== Phospholipid species in epithelial mouse KPC pancreatic cancer cell lines ==

Cell lines were derived from pancreatic tumours of KPC mice, which carry pancreas-specific mutant Kras and p53. The lines studied here keep an epithelial phenotype, meaning they have not undergone epithelial–mesenchymal transition. Cell pellets were extracted and a targeted panel of phosphatidylcholine (PC), phosphatidylethanolamine (PE), phosphatidylinositol (PI) and their lyso forms was measured by liquid chromatography–tandem mass spectrometry.

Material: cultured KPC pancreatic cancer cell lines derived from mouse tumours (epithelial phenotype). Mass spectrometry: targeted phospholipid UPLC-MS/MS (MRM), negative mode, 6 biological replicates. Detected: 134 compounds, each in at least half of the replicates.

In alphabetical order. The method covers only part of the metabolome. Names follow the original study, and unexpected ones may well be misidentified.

* LPC 14:0
* LPC 16:0
* LPC 16:1
* LPC 18:0
* LPC 18:1
* LPC 18:2
* LPC 20:3
* LPC 20:4
* LPC 22:5
* LPC 22:6
* LPE 14:0
* LPE 16:0
* LPE 16:1
* LPE 18:0
* LPE 18:1
* LPE 18:2
* LPE 20:3
* LPE 20:4
* LPE 20:5
* LPE 22:5
* LPE 22:6
* LPI 18:0
* LPI 18:1
* PC 14:0_16:0
* PC 14:0_16:1
* PC 14:0_18:1
* PC 14:0_18:2
* PC 16:0_16:0
* PC 16:0_16:1
* PC 16:0_18:1
* PC 16:0_18:2
* PC 16:0_20:3
* PC 16:0_20:4
* PC 16:0_22:2
* PC 16:0_22:4
* PC 16:0_22:5
* PC 16:0_22:6
* PC 16:1_16:1
* PC 16:1_18:0
* PC 16:1_18:1
* PC 16:1_20:3
* PC 16:1_20:4
* PC 16:1_22:1
* PC 16:1_22:4
* PC 16:1_22:5
* PC 18:0_18:1
* PC 18:0_18:2
* PC 18:0_20:2
* PC 18:0_20:3
* PC 18:0_20:4
* PC 18:0_22:4
* PC 18:0_22:5
* PC 18:0_22:6
* PC 18:1_18:1
* PC 18:1_18:2
* PC 18:1_20:1
* PC 18:1_20:3
* PC 18:1_20:4
* PC 18:1_20:5
* PC 18:1_22:4
* PC 18:1_22:5
* PC 18:1_22:6
* PC 18:2_22:5
* PE 14:0_16:0
* PE 14:0_18:1
* PE 16:0/16:0
* PE 16:0_16:1
* PE 16:0_18:0
* PE 16:0_18:1
* PE 16:0_18:2
* PE 16:0_20:3
* PE 16:0_20:4
* PE 16:0_22:2
* PE 16:0_22:4
* PE 16:0_22:5
* PE 16:0_22:6
* PE 16:1_18:0
* PE 16:1_18:1
* PE 16:1_20:3
* PE 16:1_20:4
* PE 16:1_22:1
* PE 16:1_22:4
* PE 16:1_22:5
* PE 18:0_18:0
* PE 18:0_18:1
* PE 18:0_18:2
* PE 18:0_20:2
* PE 18:0_20:3
* PE 18:0_20:4
* PE 18:0_22:4
* PE 18:0_22:5
* PE 18:0_22:6
* PE 18:1/18:1
* PE 18:1_18:2
* PE 18:1_20:1
* PE 18:1_20:3
* PE 18:1_20:4
* PE 18:1_20:5
* PE 18:1_22:4
* PE 18:1_22:5
* PE 18:1_22:6
* PE 18:2_22:5
* PI 14:0_18:1
* PI 16:0/16:0
* PI 16:0_16:1
* PI 16:0_18:1
* PI 16:0_18:2
* PI 16:0_20:3
* PI 16:0_20:4
* PI 16:0_22:2
* PI 16:0_22:4
* PI 16:0_22:5
* PI 16:0_22:6
* PI 16:1_18:0
* PI 16:1_18:1
* PI 16:1_20:3
* PI 16:1_20:4
* PI 18:0_18:1
* PI 18:0_18:2
* PI 18:0_20:2
* PI 18:0_20:3
* PI 18:0_20:4
* PI 18:0_22:4
* PI 18:0_22:5
* PI 18:0_22:6
* PI 18:1_18:1
* PI 18:1_18:2
* PI 18:1_20:1
* PI 18:1_20:3
* PI 18:1_20:4
* PI 18:1_20:5
* PI 18:1_22:4
* PI 18:1_22:5
* PI 18:1_22:6

This is a predefined panel of diacyl and lyso PC, PE and PI species, so it shows which monitored species were detected, not the full lipid content of the cells. Where the two acyl chains are joined by an underscore, they are not assigned to the sn-1 or sn-2 position. The six replicates are repeat measurements of two epithelial cell lines.